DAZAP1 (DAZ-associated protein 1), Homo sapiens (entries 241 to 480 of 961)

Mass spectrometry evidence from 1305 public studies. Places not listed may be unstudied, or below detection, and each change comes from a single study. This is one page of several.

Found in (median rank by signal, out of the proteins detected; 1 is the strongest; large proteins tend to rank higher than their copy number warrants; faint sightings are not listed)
* glioblastoma cells [no. 1100 of 6400 (5 studies, 410 to 3000)]
* microglia [no. 1200 of 7200 (1 study)]
* PeTa cells [no. 830 of 3700 (1 study)]
* PLB-985 cells [no. 1100 of 5900 (1 study)]
* Ewing sarcoma xenograft tumors (Homo sapiens with Mus musculus) [no. 1000 of 5600 (1 study)]
* TIG-3 cells [no. 1100 of 6700 (1 study)]
* SK-MEL-239 cells [no. 940 of 4700 (1 study)]
* CD4+CCR6+ T cells [no. 970 of 5000 (1 study)]
* VM-Cub-1 cells [no. 670 of 2400 (1 study)]
* HepG2 cells [no. 1100 of 5800 (19 studies, middle half 810 to 1500)]
* C-28/I2 cells [no. 860 of 3800 (1 study)]
* bone marrow plasma cells [no. 980 of 4900 (2 studies, 440 to 1500)]
* VCaP cells [no. 1100 of 6300 (2 studies, 410 to 1800)]
* Huh7 cells (Homo sapiens with Poliovirus) [no. 590 of 1800 (1 study)]
* Calu-3 cells [no. 1200 of 7400 (2 studies)]
* KMS-34 cells [no. 960 of 4700 (1 study)]
* sperm [no. 810 of 3300 (8 studies, middle half 750 to 1000)]
* astrocytes [no. 900 of 4000 (3 studies, 890 to 1700)]
* medulloblastoma [no. 1200 of 7700 (2 studies, 850 to 1600)]
* low-density neutrophils [no. 810 of 3200 (1 study)]
* breast cell lines [no. 690 of 2300 (1 study)]
* RPTEC/TERT1 cells [no. 830 of 3300 (2 studies, 780 to 870)]
* circulating osteoprogenitor cells [no. 760 of 2900 (1 study)]
* brain microvascular endothelial cells [no. 1000 of 4900 (5 studies, 690 to 1500)]
* 786-O cells [no. 670 of 2200 (1 study)]
* iPSC-derived myoblasts [no. 1100 of 5700 (1 study)]
* MKL-1 cells (Homo sapiens with Merkel cell polyomavirus) [no. 900 of 3900 (1 study)]
* OCI-AML2 cells [no. 1000 of 5200 (2 studies, 630 to 1500)]
* SW480 cells [no. 1200 of 6500 (9 studies, middle half 880 to 1600)]
* monocytes [no. 780 of 2900 (4 studies, 390 to 1600)]
* Ewing sarcoma cells [no. 1200 of 7300 (1 study)]
* KG-1 cells [no. 1100 of 6000 (1 study)]
* HEK293T cells (Homo sapiens with Severe acute respiratory syndrome coronavirus 2) [no. 1000 of 5200 (1 study)]
* DU145 cells [no. 1100 of 6200 (2 studies, 840 to 1400)]
* NCI-H23 cells [no. 1100 of 5400 (2 studies, 500 to 1600)]
* mature monocyte-derived dendritic cells (Homo sapiens with human herpesvirus 1) [no. 890 of 3800 (1 study)]
* umbilical vein endothelial cells [no. 930 of 4100 (6 studies, 640 to 1200)]
* SK-BR-3 cells [no. 1100 of 5600 (3 studies, 530 to 3100)]
* spleen [no. 830 of 3200 (1 study)]
* A549 cells (Homo sapiens with Human adenovirus C serotype 5) [no. 1100 of 5600 (1 study)]
* WPMY-1 cells [no. 810 of 3100 (1 study)]
* HaCaT cells [no. 700 of 2300 (8 studies, middle half 590 to 1000)]
* THP-1 macrophages [no. 920 of 4000 (10 studies, middle half 810 to 1200)]
* pancreatic cancer cell lines [no. 870 of 3500 (1 study)]
* keratinocytes [no. 940 of 4100 (6 studies, 710 to 1700)]
* skin tumor [no. 1200 of 6500 (1 study)]
* bone marrow mesenchymal progenitor cells [no. 870 of 3500 (1 study)]
* SQ20B cells [no. 840 of 3200 (1 study)]
* C1R cells [no. 700 of 2200 (1 study)]
* OE33 cells [no. 1000 of 4600 (2 studies, 720 to 1300)]
* EGI-1 cells [no. 1100 of 5800 (1 study)]
* PEER cells [no. 860 of 3400 (1 study)]
* RKO cells [no. 1000 of 4700 (8 studies, middle half 780 to 1300)]
* coronary artery endothelial cells [no. 930 of 3900 (4 studies, 660 to 1100)]
* SCC-25 cells [no. 850 of 3300 (1 study)]
* articular chondrocytes [no. 1300 of 7200 (1 study)]
* NCH82 cells [no. 760 of 2600 (1 study)]
* Huh-7 Lunet cells [no. 780 of 2700 (1 study)]
* SW1463 cells [no. 1400 of 8600 (1 study)]
* N/TERT keratinocytes [no. 1000 of 4700 (1 study)]
* RCC4 cells [no. 1200 of 6300 (1 study)]
* C-33 A cells [no. 560 of 1400 (1 study)]
* MCF-7 cells [no. 1000 of 4600 (29 studies, middle half 800 to 2000)]
* SCC61 cells [no. 870 of 3300 (1 study)]
* CD3+ T cells [no. 850 of 3100 (1 study)]
* Huh1 cells [no. 1200 of 5900 (2 studies, 550 to 1800)]
* H292 cells [no. 620 of 1700 (1 study)]
* LM3 cells [no. 1100 of 5300 (1 study)]
* MEG-01 cells [no. 1300 of 7300 (2 studies, 650 to 2000)]
* glioma stem cells [no. 1300 of 7000 (3 studies, 800 to 3800)]
* gingiva [no. 580 of 1400 (1 study)]
* ME-1 cells [no. 1200 of 5800 (1 study)]
* bone marrow [no. 950 of 3800 (2 studies, 610 to 1300)]
* germinal vesicle oocytes [no. 1200 of 6000 (1 study)]
* AC16 cells [no. 1200 of 6500 (2 studies, 990 to 1500)]
* Panc 10.05 cells [no. 1100 of 5500 (1 study)]
* MDA-MB-436 cells [no. 630 of 1600 (1 study)]
* bronchial epithelial cells [no. 1100 of 4600 (2 studies, 800 to 1300)]
* ML-2 cells [no. 1200 of 5800 (1 study)]
* SK-MEL-28 cells [no. 1300 of 7000 (2 studies, 1200 to 1400)]
* BJ-5ta cells [no. 1300 of 6400 (1 study)]
* LN-229 cells [no. 840 of 2900 (1 study)]
* neural stem cell spheroids [no. 810 of 2600 (1 study)]
* ACHN cells [no. 920 of 3400 (1 study)]
* fibroblasts [no. 1200 of 5700 (6 studies, 650 to 3400)]
* enteroids [no. 1300 of 6300 (1 study)]
* MOLT-4 cells [no. 1200 of 5600 (2 studies)]
* SK-HEP-1 cells [no. 960 of 3600 (1 study)]
* SIG-M5 cells [no. 1200 of 5800 (1 study)]
* monocyte-derived dendritic cells [no. 730 of 2100 (1 study)]
* A549 cells (Homo sapiens with Severe acute respiratory syndrome coronavirus 2) [no. 1000 of 4100 (4 studies, 610 to 2100)]
* rectal cancer [no. 1000 of 4000 (1 study)]
* dental pulp stem cells [no. 1100 of 4400 (1 study)]
* ECRF24 cells [no. 930 of 3300 (1 study)]
* MKN cells [no. 760 of 2200 (1 study)]
* OVSAHO cells [no. 1100 of 5000 (1 study)]
* U-87 MG cells [no. 1200 of 5700 (2 studies, 810 to 1600)]
* intestinal organoid monolayers (Homo sapiens with microbial community) [no. 1300 of 6300 (1 study)]
* NCI-H1975 cells [no. 1200 of 5500 (2 studies, 880 to 1500)]
* iPSC-derived cardiac cells [no. 1300 of 6800 (1 study)]
* acute myeloid leukemia cells [no. 1100 of 4300 (1 study)]
* melanoma tumor [no. 850 of 2700 (1 study)]
* H4 cells [no. 1200 of 5100 (1 study)]
* MCF10A cells [no. 1200 of 5600 (9 studies, middle half 1100 to 1500)]
* H1688 cells [no. 760 of 2200 (1 study)]
* mature monocyte-derived dendritic cells [no. 1000 of 3800 (1 study)]
* SEM cells [no. 1500 of 8100 (1 study)]
* Ishikawa cells [no. 1200 of 5400 (2 studies, 740 to 1700)]
* brainstem organoids [no. 900 of 3000 (1 study)]
* hTERT-BJ-5ta fibroblasts [no. 790 of 2300 (1 study)]
* iPSC-derived neurons [no. 1400 of 6800 (6 studies, 440 to 3400)]
* RT-112 cells [no. 830 of 2600 (2 studies, 690 to 980)]
* Mono-Mac-6 cells [no. 1300 of 6000 (1 study)]
* tumor-associated macrophages [no. 1100 of 4700 (2 studies, 930 to 1300)]
* LNCaP cells [no. 1200 of 5000 (8 studies, middle half 770 to 1300)]
* myotubes [no. 1000 of 3700 (2 studies, 910 to 1100)]
* testicular peritubular cells [no. 840 of 2600 (2 studies, 750 to 940)]
* iPS cells [no. 970 of 3400 (5 studies, 870 to 1200)]
* UPMM3 cells [no. 950 of 3200 (1 study)]
* tonsil [no. 1000 of 3600 (2 studies, 540 to 1500)]
* patient-derived glioblastoma cells [no. 1100 of 4100 (1 study)]
* A549 cells [no. 1300 of 6200 (27 studies, middle half 1000 to 2100)]
* differentiated SH-SY5Y cells [no. 610 of 1300 (1 study)]
* SW1710 cells [no. 850 of 2500 (1 study)]
* DKFZ-BT66 cells [no. 1300 of 5700 (1 study)]
* alveolar type 2 epithelial cells [no. 860 of 2600 (1 study)]
* intestinal epithelial cell monolayers [no. 1300 of 5500 (1 study)]
* SUIT-2 cells [no. 810 of 2300 (2 studies, 660 to 970)]
* fibroblasts (Homo sapiens with human cytomegalovirus) [no. 1400 of 6600 (1 study)]
* NCI-H1650 cells [no. 990 of 3300 (1 study)]
* BT-474 cells [no. 1300 of 5800 (4 studies, 1000 to 3400)]
* CD8+ T cells [no. 830 of 2400 (4 studies, 380 to 1600)]
* ARPE-19 cells [no. 1400 of 6600 (2 studies, 730 to 2000)]
* MO3.13 cells [no. 760 of 2000 (3 studies, 550 to 1100)]
* HCT116 cells [no. 1200 of 4900 (33 studies, middle half 950 to 1600)]
* GAMG cells [no. 1400 of 6600 (1 study)]
* MDA-MB-231 cells [no. 1100 of 4200 (39 studies, middle half 780 to 1500)]
* BJ fibroblasts [no. 860 of 2500 (1 study)]
* ChiPS4 cells [no. 1100 of 3900 (1 study)]
* WM239A cells [no. 1500 of 7200 (1 study)]
* SU.86.86 cells [no. 1500 of 7900 (1 study)]
* pericytes (Homo sapiens with Human immunodeficiency virus 1 with Severe acute respiratory syndrome coronavirus 2) [no. 1400 of 6500 (1 study)]
* Hep3B2.1-7 cells [no. 1400 of 6600 (1 study)]
* nasal epithelium ALI culture (Homo sapiens with Severe acute respiratory syndrome coronavirus 2) [no. 1100 of 4300 (1 study)]
* SiHa cells [no. 660 of 1400 (1 study)]
* brain organoids (Homo sapiens with Oropouche virus) [no. 1300 of 5200 (1 study)]
* HMEC-1 cells [no. 1000 of 3300 (1 study)]
* neural progenitor cells [no. 1400 of 6500 (4 studies, 580 to 2200)]
* 293T cells [no. 1300 of 5400 (2 studies, 580 to 2000)]
* granulosa cells [no. 1100 of 4000 (4 studies, 650 to 1800)]
* cerebral organoids [no. 1300 of 5400 (9 studies, middle half 970 to 1500)]
* UT-7 cells [no. 1400 of 5900 (1 study)]
* KURAMOCHI cells [no. 1300 of 5100 (1 study)]
* pericytes (Homo sapiens with Severe acute respiratory syndrome coronavirus 2) [no. 1400 of 6500 (1 study)]
* dermal fibroblasts [no. 1300 of 5000 (9 studies, middle half 1000 to 1300)]
* HFF-1 cells (Homo sapiens with Monkeypox virus) [no. 980 of 3000 (1 study)]
* teratoma [no. 1000 of 3400 (1 study)]
* cytotrophoblast progenitor cells [no. 960 of 2900 (1 study)]
* NCM460 cells [no. 660 of 1300 (1 study)]
* lymph node [no. 800 of 2000 (1 study)]
* A-498 cells [no. 1300 of 5300 (2 studies, 840 to 1800)]
* BT-20 cells [no. 1400 of 6000 (2 studies, 820 to 2000)]
* peripheral blood mononuclear cells [no. 1400 of 5900 (5 studies, 270 to 3800)]
* THP-1 cells (Homo sapiens with Mycobacterium marinum) [no. 1000 of 3100 (1 study)]
* gingival fibroblasts (Homo sapiens with Human alphaherpesvirus 1) [no. 1300 of 5200 (1 study)]
* nasal epithelium ALI culture [no. 1200 of 4300 (1 study)]
* foreskin fibroblasts [no. 990 of 3000 (3 studies, 930 to 3300)]
* BEAS-2B cells [no. 910 of 2500 (3 studies, 640 to 3000)]
* NIH:OVCAR-3 cells [no. 1300 of 4900 (1 study)]
* PL45 cells [no. 910 of 2500 (1 study)]
* cholangiocytes [no. 1600 of 7500 (1 study)]
* ventricular zone [no. 930 of 2600 (1 study)]
* urothelial tumor cells [no. 1100 of 3700 (1 study)]
* skin fibroblasts [no. 1200 of 4300 (8 studies, middle half 1000 to 1200)]
* PNT1A cells [no. 1300 of 5300 (1 study)]
* medulloblastoma tumor [no. 1700 of 8300 (1 study)]
* brain endothelial cells [no. 1700 of 8500 (1 study)]
* colorectal cancer organoids [no. 1500 of 6200 (3 studies, 600 to 2500)]
* myospheres [no. 920 of 2500 (1 study)]
* HBEC3-KT cells [no. 1300 of 4600 (1 study)]
* breast tumor [no. 1200 of 4400 (6 studies, 660 to 4300)]
* pericytes [no. 1500 of 6500 (1 study)]
* A549 cells (Homo sapiens with Influenza B virus) [no. 1400 of 5300 (1 study)]
* T-ALL cells [no. 1300 of 4800 (2 studies, 1200 to 1400)]
* pancreatic duct-like organoids [no. 1400 of 5200 (2 studies, 1100 to 1600)]
* RPE1 cells [no. 1200 of 3800 (4 studies, 1100 to 1900)]
* induced hepatocytes [no. 1400 of 5900 (1 study)]
* ascending colon [no. 900 of 2300 (1 study)]
* colon mucosa [no. 1200 of 3700 (4 studies, 1100 to 1400)]
* liver endothelial cells [no. 1800 of 8400 (1 study)]
* TT cells [no. 1700 of 8100 (1 study)]
* 451Lu cells [no. 1200 of 4000 (1 study)]
* UPMM2 cells [no. 1100 of 3000 (1 study)]
* OMM2.3 cells [no. 1100 of 3300 (1 study)]
* QH cells [no. 1200 of 3500 (1 study)]
* H226 cells [no. 1100 of 3100 (1 study)]
* C3A cells [no. 1100 of 3400 (1 study)]
* endometrium [no. 1200 of 4000 (1 study)]
* H4 neuroglioma cells [no. 1100 of 3500 (1 study)]
* Caki-1 cells [no. 1000 of 2800 (2 studies, 840 to 1200)]
* intrahepatic cholangiocarcinoma cell lines [no. 1000 of 2700 (1 study)]
* SK-OV-3 cells [no. 1200 of 3900 (5 studies, 660 to 1900)]
* jejunal enterocytes [no. 1500 of 6200 (1 study)]
* cardiac microtissue [no. 1100 of 3300 (1 study)]
* bone marrow stromal stem cells [no. 1200 of 3700 (1 study)]
* Caki-2 cells [no. 1100 of 3300 (1 study)]
* HUVEC [no. 1500 of 6000 (7 studies, 320 to 1800)]
* WM-266-4 cells [no. 980 of 2500 (1 study)]
* ACH-3P cells [no. 1000 of 2600 (1 study)]
* BT12 cells [no. 960 of 2400 (1 study)]
* motor cortex [no. 1100 of 3000 (1 study)]
* colon organoids [no. 1100 of 3300 (3 studies, 850 to 2100)]
* HGEK-16 gingival keratinocytes (Homo sapiens with Aggregatibacter aphrophilus with Aggregatibacter actinomycetemcomitans) [no. 1100 of 3300 (1 study)]
* frontal lobe [no. 1100 of 3000 (1 study)]
* SCC13 cells [no. 1300 of 4400 (1 study)]
* cardiac fibroblasts [no. 1100 of 3200 (2 studies, 1100 to 1200)]
* Caco-2 cells [no. 1300 of 4500 (7 studies, 460 to 3200)]
* Kasumi-1 cells [no. 1300 of 4500 (3 studies, 690 to 1900)]
* SNU-387 cells [no. 1600 of 6300 (2 studies, 1400 to 1800)]
* pancreatic stroma [no. 1500 of 5300 (1 study)]
* NCI-H929 cells [no. 1900 of 8500 (1 study)]
* HepAD38 cells [no. 1300 of 4400 (1 study)]
* blood outgrowth endothelial cells [no. 1800 of 8300 (1 study)]
* T47D cells [no. 1300 of 4300 (8 studies, middle half 840 to 1900)]
* hepatic stellate cells [no. 1600 of 6400 (1 study)]
* retinal pigment epithelium [no. 1700 of 7100 (1 study)]
* monocyte-derived macrophages [no. 1500 of 5700 (7 studies, 900 to 2100)]
* Caco-2 cells (Homo sapiens with Severe acute respiratory syndrome coronavirus 2) [no. 1400 of 5100 (4 studies, 960 to 2400)]
* PC-3 cells [no. 1500 of 5800 (8 studies, middle half 1300 to 1800)]
* LNCaP-abl cells [no. 880 of 1900 (1 study)]
* HBLAK cells [no. 1000 of 2400 (1 study)]
* aortic endothelial cells [no. 1600 of 6100 (2 studies, 1200 to 2000)]
* HFE cells [no. 840 of 1700 (1 study)]
* liver sinusoidal endothelial cells [no. 1700 of 6800 (1 study)]
* Hs 766T cells [no. 1000 of 2400 (2 studies, 950 to 1100)]
* NUGC cells [no. 980 of 2200 (1 study)]
* podocytes [no. 1100 of 2900 (1 study)]
* BPH1 cells [no. 820 of 1600 (1 study)]
* Burkitt lymphoma tumor [no. 1400 of 4900 (1 study)]
* JSQ-3 cells [no. 1200 of 3300 (1 study)]